**COPG1 (Coatomer subunit gamma), Canis lupus [E2RPG9]**

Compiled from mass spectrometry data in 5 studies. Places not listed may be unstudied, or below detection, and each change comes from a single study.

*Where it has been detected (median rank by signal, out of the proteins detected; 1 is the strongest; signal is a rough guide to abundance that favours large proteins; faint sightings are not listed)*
mammary tumor: #380 of 2000 (1 study)
endothelial colony-forming cells: #790 of 7200 (1 study)
MDCK cells (Canis lupus familiaris with Influenza A virus): #630 of 1300 (1 study)
SI-6 cells (Canis lupus familiaris with Influenza A virus): #640 of 1300 (1 study)

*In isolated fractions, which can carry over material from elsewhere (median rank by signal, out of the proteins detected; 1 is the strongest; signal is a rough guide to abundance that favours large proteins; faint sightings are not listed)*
jejunum, mucus: #540 of 3500 (1 study)
dog uterine stromal cells, extracellular vesicles: #450 of 2200 (1 study)
duodenum, mucus: #600 of 3300 (1 study)
distal colon, mucus: #680 of 3600 (1 study)
proximal colon, mucus: #760 of 3200 (1 study)
ileum, mucus: #760 of 3100 (1 study)